# Putative pre-16S rRNA nuclease (yqgF), Escherichia coli

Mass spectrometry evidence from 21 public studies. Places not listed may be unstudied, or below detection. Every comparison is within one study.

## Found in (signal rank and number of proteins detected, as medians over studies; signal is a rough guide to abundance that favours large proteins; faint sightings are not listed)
cultured cells  no. 1200 of 2200 (17 studies, middle half 1100 to 1500)
biofilm  no. 1300 of 2400 (1 study)
cultured cells (Escherichia coli with Escherichia virus T7)  no. 1500 of 2700 (1 study)
biofilm (Proteus mirabilis with Escherichia coli)  no. 3400 of 5300 (1 study)
biofilm (Proteus mirabilis with Escherichia coli with Enterococcus faecalis)  no. 3900 of 5700 (1 study)

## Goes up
90 min outgrowth vs stationary phase (0 min), in Escherichia coli K-12 cells growing in LB: 9.5× (n=2)
hfq deletion vs wild type, in Escherichia coli K-12 MG1655 cells grown in Gutnick minimal medium and nitrogen-starved for 24 h: 1.3× (n=3)
nitroxoline-resistant mutant M1 vs wild type, in Escherichia coli ATCC 25922 grown to early stationary phase in Mueller-Hinton broth: 1.8× (n=4)
nitroxoline-resistant mutant M7 vs wild type, in Escherichia coli ATCC 25922 grown to early stationary phase in Mueller-Hinton broth: 2.4× (n=4)
nitroxoline-resistant mutant M10 vs wild type, in Escherichia coli ATCC 25922 grown to early stationary phase in Mueller-Hinton broth: 5.3× (n=4)